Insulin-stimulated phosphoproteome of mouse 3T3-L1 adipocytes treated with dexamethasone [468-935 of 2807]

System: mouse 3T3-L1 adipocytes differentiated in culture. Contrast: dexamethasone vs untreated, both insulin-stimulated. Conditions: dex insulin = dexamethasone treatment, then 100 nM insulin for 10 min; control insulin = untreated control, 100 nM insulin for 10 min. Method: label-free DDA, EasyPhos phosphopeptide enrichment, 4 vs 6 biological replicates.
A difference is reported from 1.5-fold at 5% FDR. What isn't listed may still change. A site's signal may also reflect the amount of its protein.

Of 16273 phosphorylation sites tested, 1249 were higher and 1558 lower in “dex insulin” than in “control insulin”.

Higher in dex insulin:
Plin1 S410 [Q8CGN5]: 3.3x, q=0.0003; Dbnl T299 [Q62418]: 3.3x, q=0.0003; Slc4a4 S255 [O88343]: 3.3x, q=0.03; Atf7 T53 [Q8R0S1]: 3.3x, q=6e-05; Brwd1 S1847 [Q921C3]: 3.3x, q=0.004; Mtfr1l S235 [Q9CWE0]: 3.3x, q=2e-05; Cep164 S405 [Q5DU05]: 3.3x, q=0.007; Dbnl S277 [Q62418]: 3.3x, q=3e-05; Cbr1 S3 [P48758]: 3.3x, q=0.005; Cav1 Y14 [P49817]: 3.2x, q=3e-05; Ahnak S1009 [E9Q616]: 3.2x, q=0.0006; Niban2 S685 [Q8R1F1]: 3.2x, q=0.02; Nup214 S1365 [Q80U93]: 3.2x, q=0.02; Sh3pxd2a T995 [O89032]: 3.2x, q=0.03; Vapa T172 [Q9WV55]: 3.2x, q=0.008; Sh3pxd2a S1007 [O89032]: 3.2x, q=0.0008; Irf2bpl S195 [Q8K3X4]: 3.2x, q=8e-06; Nop56 S522 [Q9D6Z1]: 3.2x, q=0.02.
Lpin1 S483 [Q91ZP3]: 3.2x, q=0.0005; Irx2 S253 [P81066]: 3.2x, q=0.03; Ak3 S37 [Q9WTP7]: 3.2x, q=0.002; Ahnak S5231 [E9Q616]: 3.1x, q=0.001; Brwd1 S1851 [Q921C3]: 3.1x, q=0.002; Eif4b S207 [Q8BGD9]: 3.1x, q=0.007; Cavin1 S120 [O54724]: 3.1x, q=0.001; Tex264 S238 [E9Q137]: 3.1x, q=0.009; Layn S299 [Q8C351]: 3.1x, q=0.0001; Rgs3 S812 [Q9DC04]: 3.1x, q=0.002; Prkab2 S107 [Q6PAM0]: 3.1x, q=0.01; Tmem11 S16 [Q8BK08]: 3.1x, q=0.0009; Glud1 T410 [P26443]: 3.1x, q=0.01; Tab3 S103 [Q571K4]: 3.1x, q=0.008; Foxc1 S274 [Q61572]: 3.1x, q=0.009; Bad S170 [Q61337]: 3.1x, q=0.005; Irf2bpl S638 [Q8K3X4]: 3x, q=0.003; Cobll1 S516 [Q3UMF0]: 3x, q=0.007.
Amotl1 S804 [Q9D4H4]: 3x, q=0.0007; Cavin3 S62 [Q91VJ2]: 3x, q=0.0001; Rmdn2 S51 [Q8BSE0]: 3x, q=0.0003; Apbb2 S216 [Q9DBR4]: 3x, q=0.002; Nherf1 S2 [P70441]: 3x, q=0.01; Per1 S704 [O35973]: 3x, q=0.0002; Nherf1 S264 [P70441]: 3x, q=0.02; Tpr S2223 [F6ZDS4]: 3x, q=8e-05; Sav1 S95 [Q8VEB2]: 3x, q=0.007; Depdc5 S497 [P61460]: 3x, q=0.05; Prr5 S373 [Q812A5]: 3x, q=0.03; Stim2 S626 [P83093]: 3x, q=6e-05; Vim S205 [P20152]: 3x, q=0.03; Nrip1 S799 [Q8CBD1]: 3x, q=0.003; Mfap3 S274 [Q922T2]: 3x, q=0.02; Vim S73 [P20152]: 3x, q=0.0009; Dcun1d3 S17 [Q8K0V2]: 3x, q=4e-05; Kiaa0232 S839 [Q80U59]: 3x, q=0.04.
Serbp1 S329 [Q9CY58]: 3x, q=0.001; Tpr T2184 [F6ZDS4]: 3x, q=4e-05; Lpin1 S261 [Q91ZP3]: 3x, q=7e-05; Ube2j1 S266 [Q9JJZ4]: 3x, q=0.003; Zc3h13 S347 [E9Q784]: 3x, q=0.02; Fam13a S308 [Q8BGI4]: 3x, q=0.04; Eef2k S476 [O08796]: 3x, q=4e-05; Clip2 S353 [Q9Z0H8]: 3x, q=0.01; Ubap2 S634 [Q91VX2]: 3x, q=0.03; Bckdha S340 [P50136]: 3x, q=0.05; Itprid2 S274 [Q922B9]: 2.9x, q=0.01; Mcmbp S154 [Q8R3C0]: 2.9x, q=0.0004; Ep300 S497 [B2RWS6]: 2.9x, q=0.03; Znf768 S119 [Q8R0T2]: 2.9x, q=0.003; Tmpo S157 [Q61033]: 2.9x, q=0.01; Vim T202 [P20152]: 2.9x, q=0.02; Lmo7 S1303 [E9PYF4]: 2.9x, q=7e-05; Ifngr1 S379 [P15261]: 2.9x, q=0.0001.
Esyt2 T677 [Q3TZZ7]: 2.9x, q=0.03; Mlxipl S23 [Q99MZ3]: 2.9x, q=0.04; Tpr T2205 [F6ZDS4]: 2.9x, q=0.0007; Prpf31 S451 [Q8CCF0]: 2.9x, q=0.02; Pdha1 S232 [P35486]: 2.9x, q=0.002; Bckdha S336 [P50136]: 2.9x, q=2e-05; Vapa S166 [Q9WV55]: 2.9x, q=0.04; Lmo7 S1446 [E9PYF4]: 2.9x, q=0.0006; Map3k3 S147 [Q61084]: 2.9x, q=0.01; Snx2 S119 [Q9CWK8]: 2.9x, q=0.002; Tns1 S922 [E9Q0S6]: 2.9x, q=0.0005; Mia2 S1117 [Q91ZV0]: 2.9x, q=0.0001; Synm S1496 [Q70IV5]: 2.9x, q=0.04; Trip10 T302 [Q8CJ53]: 2.9x, q=0.02; Ybx3 S328 [Q9JKB3]: 2.9x, q=0.0005; Stim1 S575 [P70302]: 2.9x, q=5e-05; Camkk2 S99 [Q8C078]: 2.9x, q=0.003; Acbd5 S233 [Q5XG73]: 2.8x, q=0.0007.
Lmod1 S550 [Q8BVA4]: 2.8x, q=5e-05; Myl12b/Myl9 S20 [Q3THE2]: 2.8x, q=0.03; Fam13a S526 [Q8BGI4]: 2.8x, q=8e-05; Cdk18 S109 [Q04899]: 2.8x, q=0.04; Immt S34 [Q8CAQ8]: 2.8x, q=0.0005; Lpin1 S285 [Q91ZP3]: 2.8x, q=3e-05; Nherf1 S286 [P70441]: 2.8x, q=0.04; Pole4 T11 [Q9CQ36]: 2.8x, q=0.002; Atxn2l S32 [Q7TQH0]: 2.8x, q=0.03; Ddi2 S194 [A2ADY9]: 2.8x, q=0.0001; Itprid2 T275 [Q922B9]: 2.8x, q=0.01; Dnttip2 S140 [Q8R2M2]: 2.8x, q=0.007; Prkd3 S734 [Q8K1Y2]: 2.8x, q=0.007; Map3k3 S145 [Q61084]: 2.8x, q=0.04; Osbp S380 [Q3B7Z2]: 2.8x, q=0.02; Bckdha S344 [P50136]: 2.8x, q=0.0004; Crybg1 S881 [A0A0G2JG52]: 2.8x, q=0.0008; Pi4ka S1439 [E9Q3L2]: 2.8x, q=0.0002.
Wnk4 S1014 [Q80UE6]: 2.8x, q=2e-05; Map1b T1822 [P14873]: 2.8x, q=0.02; Sh3pxd2a S405 [O89032]: 2.8x, q=0.0002; Pom121 T708 [Q8K3Z9]: 2.8x, q=0.006; MGI:2140680 S172 [Q80WR5]: 2.8x, q=0.05; Aak1 S674 [Q3UHJ0]: 2.8x, q=0.04; Crocc S1479 [Q8CJ40]: 2.7x, q=0.04; Ddx3x S90 [Q62167]: 2.7x, q=0.0001; H1-2 S36 [P15864]: 2.7x, q=8e-05; Arfip1 S39 [G5E8V9]: 2.7x, q=0.007; Wnk4 S1052 [Q80UE6]: 2.7x, q=8e-05; Epn2 S443 [Q8CHU3]: 2.7x, q=8e-05; Phactr4 S457 [Q501J7]: 2.7x, q=0.002; Vim S29 [P20152]: 2.7x, q=0.0008; Mef2a T480 [Q60929]: 2.7x, q=0.02; Eif4b T506 [Q8BGD9]: 2.7x, q=0.02; Klf13 S163 [Q9JJZ6]: 2.7x, q=3e-05; Esyt2 S679 [Q3TZZ7]: 2.7x, q=0.002.
Rbsn S238 [Q80Y56]: 2.7x, q=0.02; Phldb1 S405 [Q6PDH0]: 2.7x, q=0.006; Thrap3 S53 [Q569Z6]: 2.7x, q=0.03; Bnip3l S64 [Q9Z2F7]: 2.7x, q=0.001; Tbc1d10b S650 [Q8BHL3]: 2.7x, q=0.008; Garre1 S945 [Q8C5X1]: 2.7x, q=0.04; Sgta T305 [Q8BJU0]: 2.7x, q=0.003; Chchd6 S164 [Q91VN4]: 2.7x, q=0.01; Ndrg2 S332 [Q9QYG0]: 2.7x, q=0.04; Phrf1 T918 [A6H619]: 2.7x, q=0.02; Gigyf1 S863 [Q99MR1]: 2.7x, q=0.003; Niban2 S650 [Q8R1F1]: 2.7x, q=0.008; Zfp36 T84 [P22893]: 2.7x, q=0.04; Amotl1 S840 [Q9D4H4]: 2.7x, q=0.0008; Hltf S674 [Q6PCN7]: 2.6x, q=0.0005; Chchd3 S29 [Q9CRB9]: 2.6x, q=0.0004; Ppm1g S524 [Q61074]: 2.6x, q=0.04; Dlc1 S406 [Q9R0Z9]: 2.6x, q=6e-05.
Safb S24 [D3YXK2]: 2.6x, q=0.002; Wnk4 S676 [Q80UE6]: 2.6x, q=0.0002; Nrip1 S804 [Q8CBD1]: 2.6x, q=0.005; Kmt2c S1915 [Q8BRH4]: 2.6x, q=0.008; Rangap1 T411 [P46061]: 2.6x, q=0.02; Btf3l4 S109 [Q9CQH7]: 2.6x, q=0.007; Foxo3 S285 [Q9WVH4]: 2.6x, q=0.04; Cobll1 S384 [Q3UMF0]: 2.6x, q=2e-05; Dlc1 S298 [Q9R0Z9]: 2.6x, q=0.02; Cbr1 S30 [P48758]: 2.6x, q=0.005; Acin1 S1328 [Q9JIX8]: 2.6x, q=0.008; Acly T447 [Q91V92]: 2.6x, q=0.02; Ddx3x S92 [Q62167]: 2.6x, q=0.02; Peg3 T25 [Q3URU2]: 2.6x, q=0.001; Sash1 S400 [P59808]: 2.6x, q=4e-05; Pvr S393 [Q8K094]: 2.6x, q=0.03; Slc15a4 S291 [Q91W98]: 2.6x, q=0.03; Rnf169 S390 [E9Q7F2]: 2.6x, q=0.009.
Pak2 S141 [Q8CIN4]: 2.6x, q=0.003; Cavin2 S390 [Q63918]: 2.6x, q=0.01; Map2 S1602 [P20357]: 2.6x, q=0.03; Smarca5 T55 [Q91ZW3]: 2.6x, q=0.04; Zc3h4 T40 [Q6ZPZ3]: 2.6x, q=0.0006; Bnip3l S61 [Q9Z2F7]: 2.6x, q=0.002; Lpin1 S356 [Q91ZP3]: 2.6x, q=0.005; Nfil3 S286 [O08750]: 2.6x, q=0.003; Hycc2 S442 [Q8C729]: 2.6x, q=0.01; Lpin1 S923 [Q91ZP3]: 2.6x, q=0.0003; Acin1 T1329 [Q9JIX8]: 2.6x, q=0.01; Pcm1 S380 [Q9R0L6]: 2.6x, q=0.002; Snta1 S195 [Q61234]: 2.5x, q=0.0002; Klc4 S611 [Q9DBS5]: 2.5x, q=0.0006; Cidea S207 [O70302]: 2.5x, q=0.0002; Foxc1 S268 [Q61572]: 2.5x, q=0.02; Ddx17 S492 [Q501J6]: 2.5x, q=0.01; Trappc8 S275 [A0A286YCX6]: 2.5x, q=0.03.
Akt1s1 T247 [Q9D1F4]: 2.5x, q=0.0003; Map3k3 S166 [Q61084]: 2.5x, q=0.0008; Itprid2 T1149 [Q922B9]: 2.5x, q=0.02; Hsf1 S326 [P38532]: 2.5x, q=0.03; Fam110c S311 [Q8VE94]: 2.5x, q=2e-05; Nrip1 S543 [Q8CBD1]: 2.5x, q=0.0005; Prdx6 T44 [O08709]: 2.5x, q=0.008; Plcb3 S537 [P51432]: 2.5x, q=0.0007; Fam117b S302 [Q3U3E2]: 2.5x, q=0.003; Epn2 S195 [Q8CHU3]: 2.5x, q=0.0004; Niban2 S695 [Q8R1F1]: 2.5x, q=0.0006; Epn2 S192 [Q8CHU3]: 2.5x, q=0.0004; Frs2 S327 [Q8C180]: 2.5x, q=0.003; Wdr48 T614 [Q8BH57]: 2.5x, q=0.04; Nampt S398 [Q99KQ4]: 2.5x, q=0.03; Slc1a3 S4 [P56564]: 2.5x, q=0.02; Trip10 S296 [Q8CJ53]: 2.5x, q=0.0008; Mff S146 [Q6PCP5]: 2.5x, q=0.02.
Slc1a3 S512 [P56564]: 2.5x, q=0.01; Tom1 S405 [O88746]: 2.5x, q=0.05; Arid3a T132 [Q62431]: 2.5x, q=0.007; Mybbp1a T1277 [Q7TPV4]: 2.5x, q=0.03; Hspe1 S94 [Q64433]: 2.5x, q=0.01; Cobll1 S1266 [Q3UMF0]: 2.5x, q=0.006; Syde2 S1203 [E9PUP1]: 2.5x, q=0.002; Wnk4 S783 [Q80UE6]: 2.5x, q=9e-05; Hycc2 S430 [Q8C729]: 2.5x, q=0.002; Ahcyl2 Y164 [Q68FL4]: 2.5x, q=0.04; Prr5 S241 [Q812A5]: 2.5x, q=9e-05; Lmo7 S1609 [E9PYF4]: 2.5x, q=0.04; Tomm22 S15 [Q9CPQ3]: 2.5x, q=0.0004; Fnbp1 S496 [Q80TY0]: 2.5x, q=0.04; Sox5 S21 [P35710]: 2.5x, q=0.01; Yap1 S123 [P46938]: 2.5x, q=0.009; Map2 S1785 [P20357]: 2.4x, q=0.02; Cobll1 S993 [Q3UMF0]: 2.4x, q=4e-05.
Pnpla2 S468 [Q8BJ56]: 2.4x, q=0.03; Cobll1 T1054 [Q3UMF0]: 2.4x, q=0.003; Cobll1 S1060 [Q3UMF0]: 2.4x, q=0.005; Sash1 S500 [P59808]: 2.4x, q=5e-05; Niban2 S653 [Q8R1F1]: 2.4x, q=0.01; Etv6 T165 [P97360]: 2.4x, q=0.001; Vim S299 [P20152]: 2.4x, q=0.005; Trip10 S299 [Q8CJ53]: 2.4x, q=0.002; Nhp2 S11 [Q9CRB2]: 2.4x, q=0.01; Dbt S157 [P53395]: 2.4x, q=0.009; Cavin2 S51 [Q63918]: 2.4x, q=0.0004; Tcea1 S135 [P10711]: 2.4x, q=0.003; Samd4a S571 [Q8CBY1]: 2.4x, q=0.04; Amotl1 T812 [Q9D4H4]: 2.4x, q=0.01; Thrap3 S51 [Q569Z6]: 2.4x, q=0.02; Mef2d S192 [Q63943]: 2.4x, q=0.0003; Sh3pxd2a S1034 [O89032]: 2.4x, q=0.0008; Bckdk S33 [O55028]: 2.4x, q=0.001.

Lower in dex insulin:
Arel1 S337 [Q8CHG5]: 3.7x, q=0.0003; Bcar1 S643 [Q61140]: 3.7x, q=0.02; Mgat2 S34 [Q921V5]: 3.7x, q=0.01; Rb1cc1 S649 [Q9ESK9]: 3.7x, q=0.05; Lpin2 S243 [Q99PI5]: 3.7x, q=0.005; Bicc1 S635 [Q99MQ1]: 3.7x, q=0.0003; Ei24 S47 [Q61070]: 3.7x, q=0.0003; Ankrd55 S472 [Q8BLD6]: 3.7x, q=0.03; Hivep2 S764 [Q3UHF7]: 3.7x, q=0.0009; Hps5 S563 [P59438]: 3.7x, q=0.01; Pitpnm2 Y350 and/or T352 [Q6ZPQ6]: 3.7x, q=0.02; Pcm1 S93 [Q9R0L6]: 3.7x, q=0.03; Prkaa1 T488 [Q5EG47]: 3.7x, q=0.004; Arhgap35 S1106 [Q91YM2]: 3.7x, q=0.04; Bicc1 S614 [Q99MQ1]: 3.6x, q=0.001; Gypc T88 [Q78HU7]: 3.6x, q=0.007; Unc5b S531 [Q8K1S3]: 3.6x, q=0.04; Marcks S171 [P26645]: 3.6x, q=0.0001; Map1a S2211 [Q9QYR6]: 3.6x, q=0.001; Pikfyve S1753 [Q9Z1T6]: 3.6x, q=4e-05; Irs1 S632 [P35569]: 3.6x, q=0.0008; Asap1 S12 [Q9QWY8]: 3.6x, q=0.03.
Ldb3 S179 [Q9JKS4]: 3.6x, q=1e-05; Znf652 S57 [Q5DU09]: 3.6x, q=0.003; Mlf2 S145 [Q99KX1]: 3.6x, q=0.004; Itgb1bp1 S11 [O35671]: 3.6x, q=7e-05; Synpo Y571 [Q8CC35]: 3.6x, q=0.01; Dpysl3 T519 [Q62188]: 3.6x, q=0.001; Akt2 T451 [Q60823]: 3.6x, q=0.004; Trex1 S167 [Q91XB0]: 3.6x, q=0.0001; Smad6 S148 [O35182]: 3.5x, q=0.0006; Marcks S246 [P26645]: 3.5x, q=6e-05; Tmem45a S269 [Q60774]: 3.5x, q=0.0001; Nucb1 S456 [Q02819]: 3.5x, q=1e-05; Frs2 S161 [Q8C180]: 3.5x, q=0.005; Pcdh1 Y936 [Q8CFX3]: 3.5x, q=2e-05; Phldb2 T570 [Q8K1N2]: 3.5x, q=0.01; Tle3 S294 [Q08122]: 3.5x, q=0.04; Impdh1 S416 [P50096]: 3.5x, q=0.02; Micall2 S766 [Q3TN34]: 3.5x, q=0.009; Tiam1 S231 [Q60610]: 3.5x, q=1e-05; Ablim1 S496 [Q8K4G5]: 3.5x, q=0.001; Man1b1 S102 [A2AJ15]: 3.5x, q=3e-05; Sec16b S874 and/or S875 [Q91XT4]: 3.5x, q=0.005.
Ankrd50 S205 [A6H6J9]: 3.5x, q=0.03; Ehbp1l1 T278 [Q99MS7]: 3.5x, q=0.0001; Ccne1 S379 [Q61457]: 3.5x, q=0.02; Dock11 S158 [A2AF47]: 3.5x, q=0.02; Parp9 S42 [Q8CAS9]: 3.5x, q=0.0003; Hsd17b4 S308 [P51660]: 3.5x, q=0.001; Steap3 S20 [Q8CI59]: 3.5x, q=0.01; Sh3d19 S120 [Q91X43]: 3.5x, q=0.02; Fam241a S14 [Q9CZL2]: 3.5x, q=0.0003; Fmnl3 S174 [Q6ZPF4]: 3.5x, q=0.0002; Spp1 S289 [P10923]: 3.4x, q=0.01; Msh6 S137 [P54276]: 3.4x, q=0.0001; Dclk1 S327 [Q9JLM8]: 3.4x, q=0.02; Ophn1 T736 [Q99J31]: 3.4x, q=6e-05; Marcks S163 [P26645]: 3.4x, q=0.0009; Akap12 S543 [Q9WTQ5]: 3.4x, q=2e-05; Ablim1 S396 [Q8K4G5]: 3.4x, q=0.006; Apool S234 [Q78IK4]: 3.4x, q=0.05; Irs1 S522 [P35569]: 3.4x, q=0.0002; Ptpn14 S314 [Q62130]: 3.4x, q=0.007; Hivep2 S2409 [Q3UHF7]: 3.4x, q=0.01; Arhgap35 S589 [Q91YM2]: 3.4x, q=2e-05.
Pde3b S507 [Q61409]: 3.4x, q=0.0006; Nckipsd S260 [Q9ESJ4]: 3.4x, q=0.008; Nfkb2 T425 [Q9WTK5]: 3.4x, q=0.01; Dnajc5 S12 [P60904]: 3.4x, q=0.001; Tnk2 Y842 [O54967]: 3.4x, q=8e-05; Wdr44 T586 [Q6NVE8]: 3.4x, q=0.02; Trarg1 S70 [Q8C838]: 3.4x, q=0.0002; Acaca S23 [Q5SWU9]: 3.4x, q=0.007; Seh1l S260 [Q8R2U0]: 3.4x, q=0.003; Scaf11 T501 [E9PZM7]: 3.4x, q=0.02; Afdn S1719 [Q9QZQ1]: 3.4x, q=0.03; Pcdh1 S962 [Q8CFX3]: 3.4x, q=5e-05; Birc6 S584 [O88738]: 3.4x, q=0.01; Rasl12 S16 [Q08AT1]: 3.3x, q=0.0006; Ttc28 T2265 [Q80XJ3]: 3.3x, q=0.008; Ppp1r3d S25 [A2AJW4]: 3.3x, q=0.0009; Phldb2 S411 [Q8K1N2]: 3.3x, q=0.003; Ncam1 S1005 [P13595]: 3.3x, q=9e-05; Rb1cc1 S652 [Q9ESK9]: 3.3x, q=0.02; Itgav T1044 [P43406]: 3.3x, q=0.0003; Fam241a S38 [Q9CZL2]: 3.3x, q=2e-05; Synpo S202 [Q8CC35]: 3.3x, q=0.001.
Larp6 S409 [Q8BN59]: 3.3x, q=0.02; Rgl3 S506 [Q3UYI5]: 3.3x, q=0.003; Dpysl2 T509 [O08553]: 3.3x, q=0.009; Epb41l2 S698 [O70318]: 3.3x, q=0.003; Cebpa Y7 [P53566]: 3.3x, q=0.04; Raf1 S642 [Q99N57]: 3.3x, q=7e-05; Dock7 S896 [Q8R1A4]: 3.3x, q=0.03; Rai14 S293 [Q9EP71]: 3.3x, q=0.006; Acaca S5 [Q5SWU9]: 3.3x, q=8e-05; Nek1 S618 [P51954]: 3.3x, q=0.03; Arhgap31 S349 [A6X8Z5]: 3.3x, q=0.02; Acss2 S30 [Q9QXG4]: 3.3x, q=2e-05; Eif4ebp1 T69 [Q60876]: 3.3x, q=8e-05; Frat1 S243 [P70339]: 3.2x, q=9e-05; Pwwp2b S210 [E9Q9M8]: 3.2x, q=2e-05; Nhsl2 S305 [B1AXH1]: 3.2x, q=0.03; Szt2 S1385 [A2A9C3]: 3.2x, q=0.04; Map1a T2182 [Q9QYR6]: 3.2x, q=0.0001; Trarg1 S56 [Q8C838]: 3.2x, q=0.0004; Map2k2 T395 [Q63932]: 3.2x, q=0.04; Irf9 S393 [Q61179]: 3.2x, q=0.0001; Heatr5a S1704 [Q5PRF0]: 3.2x, q=0.003.
Als2 S1329 [Q920R0]: 3.2x, q=0.009; Marcksl1 T85 [P28667]: 3.2x, q=0.0005; Unc119 S37 [Q9Z2R6]: 3.2x, q=1e-05; Tmem45b S275 [Q8VCZ2]: 3.2x, q=3e-05; Cdc23 T596 [Q8BGZ4]: 3.2x, q=0.01; Slc38a10 S441 [Q5I012]: 3.2x, q=0.0003; Znf423 S1062 [Q80TS5]: 3.2x, q=0.0005; Runx1 S212 [Q03347]: 3.2x, q=0.008; Marcks S141 [P26645]: 3.2x, q=0.02; Synpo S839 [Q8CC35]: 3.2x, q=0.03; Map1a S2212 [Q9QYR6]: 3.2x, q=0.0006; Tgoln1 T239 [Q62313]: 3.2x, q=0.0003; Fam133b S86 [Q9CVI2]: 3.2x, q=0.02; Itsn1 T970 [Q9Z0R4]: 3.2x, q=0.002; Phldb2 S203 [Q8K1N2]: 3.1x, q=0.008; Cast S655 [P51125]: 3.1x, q=0.03; Rbbp6 S1697 [P97868]: 3.1x, q=0.02; Deptor S267 [Q570Y9]: 3.1x, q=0.009; Acaca S29 [Q5SWU9]: 3.1x, q=0.006; Kif1b S1054 [Q60575]: 3.1x, q=0.002; Pcyt1a S343 and/or S347 [P49586]: 3.1x, q=4e-05; Fn1 S2475 [P11276]: 3.1x, q=0.002.
Cmtm4 S194 [Q8CJ61]: 3.1x, q=0.03; Ehbp1l1 S1460 [Q99MS7]: 3.1x, q=3e-05; Eif2ak2 S30 [Q03963]: 3.1x, q=0.01; Glce S73 [Q9EPS3]: 3.1x, q=0.0002; Ifih1 T298 [Q8R5F7]: 3.1x, q=0.04; Gys1 S653 [Q9Z1E4]: 3.1x, q=5e-05; Ttyh2 Y494 [Q3TH73]: 3.1x, q=3e-05; Map1a S2209 [Q9QYR6]: 3.1x, q=3e-05; Add1 S364 [Q9QYC0]: 3.1x, q=0.02; Fbh1 S172 [Q8K2I9]: 3.1x, q=0.01; Ahnak S5617 [E9Q616]: 3.1x, q=8e-05; Lyst S866 [P97412]: 3.1x, q=0.008; Pabir2 S25 [Q6NZE7]: 3.1x, q=0.005; Gpam S435 [Q61586]: 3.1x, q=0.003; Sdc2 S188 [P43407]: 3.1x, q=0.008; Plekhm1 S433 [Q7TSI1]: 3.1x, q=0.006; Tp53bp1 S424 [P70399]: 3.1x, q=0.01; Map1a S1762 [Q9QYR6]: 3x, q=0.004; Raf1 S259 [Q99N57]: 3x, q=0.008; Plpp6 S24 [Q9D4F2]: 3x, q=0.01; Unc119 S39 [Q9Z2R6]: 3x, q=2e-05; Nfib Y290 [P97863]: 3x, q=0.02.
Akap12 S615 [Q9WTQ5]: 3x, q=6e-05; Pak4 S181 [Q8BTW9]: 3x, q=7e-05; Ccne1 T393 [Q61457]: 3x, q=0.0005; Mycbp2 S3002 [Q7TPH6]: 3x, q=0.003; Brat1 S746 [Q8C3R1]: 3x, q=0.04; Agfg1 Y327 [Q8K2K6]: 3x, q=3e-05; Pcdh1 S940 [Q8CFX3]: 3x, q=2e-05; Irs1 S131 [P35569]: 3x, q=0.005; Map1a S1768 [Q9QYR6]: 3x, q=0.0003; Sipa1l1 S211 [Q8C0T5]: 3x, q=0.03; Irs2 S976 [P81122]: 3x, q=0.03; Wasf1 S310 [Q8R5H6]: 3x, q=0.0002; Glt8d2 S43 [Q640P4]: 3x, q=0.0009; Gpsm2 S408 [Q8VDU0]: 3x, q=0.0004; Stambpl1 S242 [Q76N33]: 3x, q=0.0001; Septin5 S327 [Q9Z2Q6]: 3x, q=0.02; Synpo S134 [Q8CC35]: 3x, q=2e-05; Synpo S838 [Q8CC35]: 3x, q=0.02; Gapdh T182 [P16858]: 3x, q=0.01; Cttnbp2nl S484 [Q99LJ0]: 3x, q=0.04; Akap12 S584 [Q9WTQ5]: 3x, q=2e-05; Acss2 S267 [Q9QXG4]: 3x, q=0.002.
Nf1 T2516 [Q04690]: 3x, q=0.05; Nf1 S2517 [Q04690]: 3x, q=0.003; Rnf168 S506 and/or S508 [Q80XJ2]: 3x, q=0.0005; Sptbn1 S817 [Q62261]: 2.9x, q=0.0009; Kif5b T414 [Q61768]: 2.9x, q=0.02; Cdc42bpa S1708 [Q3UU96]: 2.9x, q=6e-05; Lyst S2564 [P97412]: 2.9x, q=0.04; Speg S2042 [Q62407]: 2.9x, q=0.002; Gpat3 S77 [Q8C0N2]: 2.9x, q=0.04; Zfp619 S315 [G3X9T2]: 2.9x, q=0.008; Hgsnat S234 [Q3UDW8]: 2.9x, q=0.02; Slc46a1 S458 [Q6PEM8]: 2.9x, q=4e-05; Afap1l2 S645 [Q5DTU0]: 2.9x, q=0.009; Arhgap31 S272 [A6X8Z5]: 2.9x, q=0.004; Rab3il1 S169 [Q8VDV3]: 2.9x, q=0.0001; Pde4d S136 [Q01063]: 2.9x, q=0.008; Arhgap31 S765 [A6X8Z5]: 2.9x, q=0.0002; Borcs6 S54 [Q9D6W8]: 2.9x, q=0.04; Exosc5 S19 [Q9CRA8]: 2.9x, q=0.04; Pitpnm2 S688 [Q6ZPQ6]: 2.9x, q=0.002; Ero1a S106 [Q8R180]: 2.9x, q=0.008; Irx1 S447 [P81068]: 2.9x, q=0.008.
Slc26a6 S751 [Q8CIW6]: 2.9x, q=8e-05; Rragc S94 [Q99K70]: 2.9x, q=0.0008; Prkd3 S41 [Q8K1Y2]: 2.9x, q=0.04; Tgoln1 S231 [Q62313]: 2.9x, q=0.0003; Tgoln2 T284 [Q62314]: 2.9x, q=0.005; Map4k4 T822 [P97820]: 2.9x, q=0.02; Ablim1 S470 [Q8K4G5]: 2.9x, q=0.001; Glcci1 S384 [Q8K3I9]: 2.9x, q=0.01; Map3k1 S518 [P53349]: 2.9x, q=0.007; Hivep2 S792 [Q3UHF7]: 2.9x, q=0.003; Ptdss2 S16 [Q9Z1X2]: 2.9x, q=0.004; Gprc5b S369 [Q923Z0]: 2.8x, q=5e-05; Myo9a S2296 [Q8C170]: 2.8x, q=0.02; Nfatc4 S212 [Q8K120]: 2.8x, q=0.02; Ltbp3 S493 [Q61810]: 2.8x, q=0.02; Epb41l1 T550 [Q9Z2H5]: 2.8x, q=0.0001; Ptpn4 S403 [Q9WU22]: 2.8x, q=0.0002; Micall2 S150 [Q3TN34]: 2.8x, q=0.0002; Ppp2r5a S38 [Q6PD03]: 2.8x, q=4e-05; Ldb3 S123 [Q9JKS4]: 2.8x, q=0.03; Arhgap29 S561 [Q8CGF1]: 2.8x, q=0.02; Map3k1 S517 [P53349]: 2.8x, q=0.002.
Pabir2 S115 [Q6NZE7]: 2.8x, q=0.0007; Rrbp1 S818 [Q99PL5]: 2.8x, q=0.02; Akap12 S350 [Q9WTQ5]: 2.8x, q=0.001; Ccdc88a T1419 and/or T1421 [Q5SNZ0]: 2.8x, q=0.03; Sorbs1 S345 [Q62417]: 2.8x, q=4e-05; Tnk2 S800 [O54967]: 2.8x, q=3e-05; Synpo S375 [Q8CC35]: 2.8x, q=0.007; Tmem192 T26 [Q9CXT7]: 2.8x, q=0.007; Dock1 T1767 [Q8BUR4]: 2.8x, q=0.03; Cdc42ep3 S75 [Q9CQC5]: 2.8x, q=0.0004; Ifih1 S294 [Q8R5F7]: 2.8x, q=0.02; Rps8 S160 [P62242]: 2.8x, q=0.005; Myef2 S16 [Q8C854]: 2.8x, q=0.002; Sh3bp2 S414 [Q06649]: 2.8x, q=0.0002.